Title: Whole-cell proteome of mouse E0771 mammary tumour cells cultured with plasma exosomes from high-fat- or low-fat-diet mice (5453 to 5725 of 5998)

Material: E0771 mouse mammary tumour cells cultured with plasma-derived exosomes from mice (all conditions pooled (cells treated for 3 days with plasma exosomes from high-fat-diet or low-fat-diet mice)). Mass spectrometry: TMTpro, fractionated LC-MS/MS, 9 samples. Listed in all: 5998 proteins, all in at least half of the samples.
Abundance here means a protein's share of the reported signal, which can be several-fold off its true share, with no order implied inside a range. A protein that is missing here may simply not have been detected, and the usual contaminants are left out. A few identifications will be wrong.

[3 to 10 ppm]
• Abraxas1 – BRCA1-A complex subunit Abraxas 1 [Q8BPZ8]
• Acot8 – Acyl-coenzyme A thioesterase 8 [P58137]
• Acox1 – Peroxisomal acyl-coenzyme A oxidase 1 [Q9R0H0]
• Actbl2 – Beta-actin-like protein 2 [Q8BFZ3]
• Adnp2 – Activity-dependent neuroprotector homeobox protein 2 [Q8CHC8]
• Ago1/Ago3/Ago4 – Protein argonaute-1 [Q8CJG1]
• Alg14 – UDP-N-acetylglucosamine transferase subunit ALG14 [Q9D081]
• Amd1/Amd2 – S-adenosylmethionine decarboxylase proenzyme 1 [P0DMN7]
• Amdhd2 – N-acetylglucosamine-6-phosphate deacetylase [Q8JZV7]
• Angel2 – Protein angel homolog 2 [Q8K1C0]
• Ankh – Mineralization regulator ANKH [Q9JHZ2]
• Ankrd44 – Serine/threonine-protein phosphatase 6 regulatory ankyrin repeat subunit B [B2RXR6]
• Ap1s1 – AP-1 complex subunit sigma-1A [P61967]
• Arap3 – Arf-GAP with Rho-GAP domain, ANK repeat and PH domain-containing protein 3 [Q8R5G7]
• Arf4 – ADP-ribosylation factor 4 [P61750]
• Arhgef19 – Rho guanine nucleotide exchange factor 19 [Q8BWA8]
• Arid5b – AT-rich interactive domain-containing protein 5B [Q8BM75]
• Arl10 – ADP-ribosylation factor-like protein 10 [Q9QXJ4]
• Arl15 – ADP-ribosylation factor-like protein 15 [Q8BGR6]
• Armc10 – Armadillo repeat-containing protein 10 [Q9D0L7]
• Arsa – Arylsulfatase A [P50428]
• Ascc1 – Activating signal cointegrator 1 complex subunit 1 [Q9D8Z1]
• Asnsd1 – Asparagine synthetase domain-containing protein 1 [Q8BFS9]
• Atf3 – Cyclic AMP-dependent transcription factor ATF-3 [Q60765]
• B4gat1 – Beta-1,4-glucuronyltransferase 1 [Q8BWP8]
• Bad – Bcl2-associated agonist of cell death [Q61337]
• Bbln – Bublin coiled-coil protein [P58686]
• Bbs7 – BBSome complex member BBS7 [Q8K2G4]
• Bcor – BCL-6 corepressor [Q8CGN4]
• Becn1 – Beclin-1 [O88597]
• Bfar – Bifunctional apoptosis regulator [Q8R079]
• Bloc1s5 – Biogenesis of lysosome-related organelles complex 1 subunit 5 [Q8R015]
• Bok – Bcl-2-related ovarian killer protein [O35425]
• Brms1l – Breast cancer metastasis-suppressor 1-like protein [Q3U1T3]
• Bst2 – Bone marrow stromal antigen 2 [Q8R2Q8]
• Bud23 – 18S rRNA (guanine-N(7))-methyltransferase [Q9CY21]
• C1ra/C1rb – Complement C1r-A subcomponent [Q8CG16]
• C2cd2l – Phospholipid transfer protein C2CD2L [Q80X80]
• C2cd3 – C2 domain-containing protein 3 [Q52KB6]
• Ccdc127 – Coiled-coil domain-containing protein 127 [Q3TC33]
• Ccdc15 – Coiled-coil domain-containing protein 15 [Q8C9M2]
• Ccdc71 – Coiled-coil domain-containing protein 71 [Q8VEG0]
• Cdc25c – M-phase inducer phosphatase 3 [P48967]
• Cenpk – Centromere protein K [Q9ESN5]
• Cep135 – Centrosomal protein of 135 kDa [Q6P5D4]
• Cgrrf1 – Cell growth regulator with RING finger domain protein 1 [Q8BMJ7]
• Chd6 – Chromodomain-helicase-DNA-binding protein 6 [A3KFM7]
• Chid1 – Chitinase domain-containing protein 1 [Q922Q9]
• Chmp1b1/Chmp1b2 – Charged multivesicular body protein 1B1 [Q99LU0]
• Chpf – Chondroitin sulfate synthase 2 [Q6IQX7]
• Coil – Coilin [Q5SU73]
• Commd2 – COMM domain-containing protein 2 [Q8BXC6]
• Commd8 – COMM domain-containing protein 8 [Q9CZG3]
• Coq6 – Ubiquinone biosynthesis monooxygenase COQ6, mitochondrial [Q8R1S0]
• Cox7a2l – Cytochrome c oxidase subunit 7A2-like, mitochondrial [Q61387]
• Cpne2 – Copine-2 [P59108]
• Cr1l – Complement component receptor 1-like protein [Q64735]
• Crat – Carnitine O-acetyltransferase [P47934]
• Crot – Peroxisomal carnitine O-octanoyltransferase [Q9DC50]
• Ctbp2 – C-terminal-binding protein 2 [P56546]
• Ctif – CBP80/20-dependent translation initiation factor [Q6PEE2]
• Cyb5r4 – Cytochrome b5 reductase 4 [Q3TDX8]
• Dcaf12 – DDB1- and CUL4-associated factor 12 [Q8BGZ3]
• Dclre1c – Protein artemis [Q8K4J0]
• Dcun1d3 – DCN1-like protein 3 [Q8K0V2]
• Dcun1d5 – DCN1-like protein 5 [Q9CXV9]
• Ddx28 – Probable ATP-dependent RNA helicase DDX28 [Q9CWT6]
• Dgkz – Diacylglycerol kinase zeta [Q80UP3]
• Dhx40 – Probable ATP-dependent RNA helicase DHX40 [Q6PE54]
• Disp2 – Protein dispatched homolog 2 [Q8CIP5]
• Dnaaf2 – Protein kintoun [Q8BPI1]
• Dnai7 – Dynein axonemal intermediate chain 7 [Q6TDU8]
• Dnaja4 – DnaJ homolog subfamily A member 4 [Q9JMC3]
• Dnajc12 – DnaJ homolog subfamily C member 12 [Q9R022]
• Dpp8 – Dipeptidyl peptidase 8 [Q80YA7]
• Dtnbp1 – Dysbindin [Q91WZ8]
• Emc10 – ER membrane protein complex subunit 10 [Q3TAS6]
• Endog – Endonuclease G, mitochondrial [O08600]
• Eral1 – GTPase Era, mitochondrial [Q9CZU4]
• Evc2 – Limbin [Q8K1G2]
• Exd2 – Exonuclease 3'-5' domain-containing protein 2 [Q8VEG4]
• Faap100 – Fanconi anemia core complex-associated protein 100 [A2ACJ2]
• Fabp3 – Fatty acid-binding protein, heart [P11404]
• Fads1 – Acyl-CoA (8-3)-desaturase [Q920L1]
• Fah – Fumarylacetoacetase [P35505]
• Fam210a – Protein FAM210A [Q8BGY7]
• Fam3a – Protein FAM3A [Q9D8T0]
• Fars2 – Phenylalanine--tRNA ligase, mitochondrial [Q99M01]
• Fbxl17 – F-box/LRR-repeat protein 17 [Q9QZN1]
• Fem1b – Protein fem-1 homolog B [Q9Z2G0]
• Fem1c – Protein fem-1 homolog C [Q8CEF1]
• Fiz1 – Flt3-interacting zinc finger protein 1 [Q9WTJ4]
• Furin – Furin [P23188]
• G2e3 – G2/M phase-specific E3 ubiquitin-protein ligase [Q5RJY2]
• Gcdh – Glutaryl-CoA dehydrogenase, mitochondrial [Q60759]
• Gdap1l1 – Ganglioside-induced differentiation-associated protein 1-like 1 [Q8VE33]
• Gemin8 – Gem-associated protein 8 [Q8BHE1]
• Gli1 – Zinc finger protein GLI1 [P47806]
• Glt8d1 – Glycosyltransferase 8 domain-containing protein 1 [Q6NSU3]
• Gmeb2 – Glucocorticoid modulatory element-binding protein 2 [P58929]
• Gng2 – Guanine nucleotide-binding protein G(I)/G(S)/G(O) subunit gamma-2 [P63213]
• Gpatch3 – G patch domain-containing protein 3 [Q8BIY1]
• Gtpbp3 – 5-taurinomethyluridine-[tRNA] synthase subunit GTPB3, mitochondrial [Q923K4]
• Gyg1 – Glycogenin-1 [Q9R062]
• Hapstr1 – HUWE1-associated protein modifying stress responses [Q14AM7]
• Hdac3 – Histone deacetylase 3 [O88895]
• Hdhd3 – Haloacid dehalogenase-like hydrolase domain-containing protein 3 [Q9CYW4]
• Hoxc10 – Homeobox protein Hox-C10 [P31257]
• Hps3 – BLOC-2 complex member HPS3 [Q91VB4]
• Iba57 – Iron-sulfur cluster assembly factor IBA57, mitochondrial [Q8CAK1]
• Iho1 – Interactor of HORMAD1 protein 1 [Q6PDM4]
• Il17ra – Interleukin-17 receptor A [Q60943]
• Ing3 – Inhibitor of growth protein 3 [Q8VEK6]
• Ints5 – Integrator complex subunit 5 [Q8CHT3]
• Irs2 – Insulin receptor substrate 2 [P81122]
• Itpkc – Inositol-trisphosphate 3-kinase C [Q7TS72]
• Itpripl1 – Inositol 1,4,5-trisphosphate receptor-interacting protein-like 1 [A2ASA8]
• Jmy – Junction-mediating and -regulatory protein [Q9QXM1]
• Jund – Transcription factor JunD [P15066]
• Kat5 – Histone acetyltransferase KAT5 [Q8CHK4]
• Kdm2b – Lysine-specific demethylase 2B [Q6P1G2]
• Klhl7 – Kelch-like protein 7 [Q8BUL5]
• Lancl2 – LanC-like protein 2 [Q9JJK2]
• Ldb1 – LIM domain-binding protein 1 [P70662]
• Leng8 – Leukocyte receptor cluster member 8 homolog [Q8CBY3]
• Limd2 – LIM domain-containing protein 2 [Q8BGB5]
• Lipt1 – Lipoyl amidotransferase LIPT1, mitochondrial [Q8VCM4]
• Lpgat1 – Acyl-CoA:lysophosphatidylglycerol acyltransferase 1 [Q91YX5]
• Lsm1 – U6 snRNA-associated Sm-like protein LSm1 [Q8VC85]
• Lztr1 – Leucine-zipper-like transcriptional regulator 1 [Q9CQ33]
• Malsu1 – Mitochondrial assembly of ribosomal large subunit protein 1 [Q9CWV0]
• Mapk8ip3 – C-Jun-amino-terminal kinase-interacting protein 3 [Q9ESN9]
• Mapk9 – Mitogen-activated protein kinase 9 [Q9WTU6]
• Mcur1 – Mitochondrial calcium uniporter regulator 1 [Q9CXD6]
• Med30 – Mediator of RNA polymerase II transcription subunit 30 [Q9CQI9]
• Mgarp – Protein MGARP [Q8VI64]
• Miga2 – Mitoguardin 2 [Q8BK03]
• Mllt10 – Protein AF-10 [O54826]
• Mlx – Max-like protein X [O08609]
• Mon1b – Vacuolar fusion protein MON1 homolog B [Q8BMQ8]
• Mrpl20 – Large ribosomal subunit protein bL20m [Q9CQL4]
• Mtbp – Mdm2-binding protein [Q8BJS8]
• Mtfr1l – Mitochondrial fission regulator 1-like [Q9CWE0]
• Myo16 – Unconventional myosin-XVI [Q5DU14]
• Naa20 – N-alpha-acetyltransferase 20 [P61600]
• Nagk – N-acetyl-D-glucosamine kinase [Q9QZ08]
• Nckipsd – NCK-interacting protein with SH3 domain [Q9ESJ4]
• Ndor1 – NADPH-dependent diflavin oxidoreductase 1 [A2AI05]
• Ndufa7 – NADH dehydrogenase [ubiquinone] 1 alpha subcomplex subunit 7 [Q9Z1P6]
• Ndufs4 – NADH dehydrogenase [ubiquinone] iron-sulfur protein 4, mitochondrial [Q9CXZ1]
• Neurl2 – Neuralized-like protein 2 [Q9D0S4]
• Nfatc1 – Nuclear factor of activated T-cells, cytoplasmic 1 [O88942]
• Ninl – Ninein-like protein [Q6ZQ12]
• Nkiras2 – NF-kappa-B inhibitor-interacting Ras-like protein 2 [Q9CR56]
• Nktr – NK-tumor recognition protein [P30415]
• Notch1 – Neurogenic locus notch homolog protein 1 [Q01705]
• Nprl3 – GATOR1 complex protein NPRL3 [Q8VIJ8]
• Orc4 – Origin recognition complex subunit 4 [O88708]
• P3h4 – Endoplasmic reticulum protein SC65 [Q8K2B0]
• Pank4 – 4'-phosphopantetheine phosphatase [Q80YV4]
• Papolg – Poly(A) polymerase gamma [Q6PCL9]
• Pcnx3 – Pecanex-like protein 3 [Q8VI59]
• Pex6 – Peroxisomal ATPase PEX6 [Q99LC9]
• Phlpp1 – PH domain leucine-rich repeat-containing protein phosphatase 1 [Q8CHE4]
• Phospho1 – Phosphoethanolamine/phosphocholine phosphatase [Q8R2H9]
• Plaur – Urokinase plasminogen activator surface receptor [P35456]
• Plekhg5 – Pleckstrin homology domain-containing family G member 5 [Q66T02]
• Plin2 – Perilipin-2 [P43883]
• Plpp1 – Phospholipid phosphatase 1 [Q61469]
• Pnisr – Arginine/serine-rich protein PNISR [A2AJT4]
• Polk – DNA polymerase kappa [Q9QUG2]
• Polr2h – DNA-directed RNA polymerases I, II, and III subunit RPABC3 [Q923G2]
• Ppm1l – Protein phosphatase 1L [Q8BHN0]
• Prelid3b – PRELI domain containing protein 3B [Q9CYY7]
• Prkag2 – 5'-AMP-activated protein kinase subunit gamma-2 [Q91WG5]
• Prmt6 – Protein arginine N-methyltransferase 6 [Q6NZB1]
• Prnp – Major prion protein [P04925]
• Prph – Peripherin [P15331]
• Pstpip1 – Proline-serine-threonine phosphatase-interacting protein 1 [P97814]
• Pten – Phosphatidylinositol 3,4,5-trisphosphate 3-phosphatase and dual-specificity protein phosphatase PTEN [O08586]
• Ptrh1 – Probable peptidyl-tRNA hydrolase [Q8BW00]
• Pus3 – tRNA pseudouridine(38/39) synthase [Q9JI38]
• Pyurf – Protein preY, mitochondrial [Q9D1C3]
• Q9CRC3 – UPF0235 protein C15orf40 homolog
• Rab11fip3 – Rab11 family-interacting protein 3 [Q8CHD8]
• Rab11fip5 – Rab11 family-interacting protein 5 [Q8R361]
• Rab22a – Ras-related protein Rab-22A [P35285]
• Rad54b – DNA repair and recombination protein RAD54B [Q6PFE3]
• Rarg – Retinoic acid receptor gamma [P18911]
• Rfk – Riboflavin kinase [Q8CFV9]
• Rgs3 – Regulator of G-protein signaling 3 [Q9DC04]
• Rilpl1 – RILP-like protein 1 [Q9JJC6]
• Rnf123 – E3 ubiquitin-protein ligase RNF123 [Q5XPI3]
• Rnf14 – E3 ubiquitin-protein ligase RNF14 [Q9JI90]
• Rnf145 – RING finger protein 145 [Q5SWK7]
• Rnf168 – E3 ubiquitin-protein ligase RNF168 [Q80XJ2]
• Rnf169 – E3 ubiquitin-protein ligase RNF169 [E9Q7F2]
• Rnf7 – RING-box protein 2 [Q9WTZ1]
• Rpgrip1l – Protein fantom [Q8CG73]
• Rrad – GTP-binding protein RAD [O88667]
• Rttn – Rotatin [Q8R4Y8]
• Rxra/Rxrg – Retinoic acid receptor RXR-alpha [P28700]
• Scaf4 – SR-related and CTD-associated factor 4 [Q7TSH6]
• Sdhd – Succinate dehydrogenase [ubiquinone] cytochrome b small subunit, mitochondrial [Q9CXV1]
• Sdk2 – Protein sidekick-2 [Q6V4S5]
• Sdr39u1 – Epimerase family protein SDR39U1 [Q5M8N4]
• Selenok – Selenoprotein K [Q9JLJ1]
• Serinc1 – Serine incorporator 1 [Q9QZI8]
• Sik2 – Serine/threonine-protein kinase SIK2 [Q8CFH6]
• Slc20a2 – Sodium-dependent phosphate transporter 2 [Q80UP8]
• Slc35b2 – Adenosine 3'-phospho 5'-phosphosulfate transporter 1 [Q91ZN5]
• Slf2 – SMC5-SMC6 complex localization factor protein 2 [Q6P9P0]
• Smcr8 – Guanine nucleotide exchange protein SMCR8 [Q3UMB5]
• Smurf2/Smurf1 – E3 ubiquitin-protein ligase SMURF2 [A2A5Z6]
• Snapc2 – snRNA-activating protein complex subunit 2 [Q91XA5]
• Spag1 – Sperm-associated antigen 1 [Q80ZX8]
• Srebf2 – Sterol regulatory element-binding protein 2 [Q3U1N2]
• Srxn1 – Sulfiredoxin-1 [Q9D975]
• Ssr1 – Translocon-associated protein subunit alpha [Q9CY50]
• Stard3 – StAR-related lipid transfer protein 3 [Q61542]
• Sypl1 – Synaptophysin-like protein 1 [O09117]
• Tab3 – TGF-beta-activated kinase 1 and MAP3K7-binding protein 3 [Q571K4]
• Taf1b – TATA box-binding protein-associated factor RNA polymerase I subunit B [P97358]
• Taf2 – Transcription initiation factor TFIID subunit 2 [Q8C176]
• Tepsin – AP-4 complex accessory subunit Tepsin [Q3U3N6]
• Tfdp1 – Transcription factor Dp-1 [Q08639]
• Tgfbr3 – Transforming growth factor beta receptor type 3 [O88393]
• Tgoln1/Tgoln2 – Trans-Golgi network integral membrane protein 1 [Q62313]
• Thap11 – THAP domain-containing protein 11 [Q9JJD0]
• Thbs3 – Thrombospondin-3 [Q05895]
• Timm22 – Mitochondrial import inner membrane translocase subunit Tim22 [Q9CQ85]
• Tkfc – Triokinase/FMN cyclase [Q8VC30]
• Tle6 – Transducin-like enhancer protein 6 [Q9WVB3]
• Tmcc3 – Transmembrane and coiled-coil domain protein 3 [Q8R310]
• Tmem129 – E3 ubiquitin-protein ligase TM129 [Q8K304]
• Tnfaip3 – Tumor necrosis factor alpha-induced protein 3 [Q60769]
• Togaram1 – TOG array regulator of axonemal microtubules protein 1 [Q6A070]
• Tpst2 – Protein-tyrosine sulfotransferase 2 [O88856]
• Traf3ip1 – TRAF3-interacting protein 1 [Q149C2]
• Traf6 – TNF receptor-associated factor 6 [P70196]
• Trafd1 – TRAF-type zinc finger domain-containing protein 1 [Q3UDK1]
• Trerf1 – Transcriptional-regulating factor 1 [Q8BXJ2]
• Trim26 – Tripartite motif-containing protein 26 [Q99PN3]
• Trim45 – E3 ubiquitin-protein ligase TRIM45 [Q6PFY8]
• Tspoap1 – Peripheral-type benzodiazepine receptor-associated protein 1 [Q7TNF8]
• Ttc9c – Tetratricopeptide repeat protein 9C [Q810A3]
• Tti1 – TELO2-interacting protein 1 homolog [Q91V83]
• Txlng – Gamma-taxilin [Q8BHN1]
• Ube2t – Ubiquitin-conjugating enzyme E2 T [Q9CQ37]
• Ufsp1 – Ufm1-specific protease 1 [Q9CZP0]
• Ugt1a7/Ugt1a9/Ugt1a6/… – UDP-glucuronosyltransferase 1A7 [Q6ZQM8]
• Usp54 – Ubiquitin carboxyl-terminal hydrolase 54 [Q8BL06]
• Vcan – Versican core protein [Q62059]
• Vcpkmt – Protein N-lysine methyltransferase METTL21D [Q8C436]
• Vti1a – Vesicle transport through interaction with t-SNAREs homolog 1A [O89116]
• Vti1b – Vesicle transport through interaction with t-SNAREs homolog 1B [O88384]
• Wasf1 – Actin-binding protein WASF1 [Q8R5H6]
• Wdr53 – WD repeat-containing protein 53 [Q9DB94]
• Wdr76 – WD repeat-containing protein 76 [A6PWY4]
• Wrap53 – Telomerase Cajal body protein 1 [Q8VC51]
• Wwox – WW domain-containing oxidoreductase [Q91WL8]
• Xrcc5 – X-ray repair cross-complementing protein 5 [P27641]
• Xylt2 – Xylosyltransferase 2 [Q9EPL0]
• Yeats2 – YEATS domain-containing protein 2 [Q3TUF7]
• Yif1a – Protein YIF1A [Q91XB7]
• Zc3h8 – Zinc finger CCCH domain-containing protein 8 [Q9JJ48]
• Zgrf1 – 5'-3' DNA helicase ZGRF1 [Q0VGT4]
• Zmat5 – Zinc finger matrin-type protein 5 [Q9CQR5]
• Znf526 – Zinc finger protein 526 [Q8BI66]
• Znf672 – Zinc finger protein 672 [Q99LH4]
• Znf746 – Zinc finger protein 746 [Q3U133]
• Znf771 – Zinc finger protein 771 [Q8BJ90]
• Zrsr2-ps1 – U2 small nuclear ribonucleoprotein auxiliary factor 35 kDa subunit-related protein 2-like [Q64707]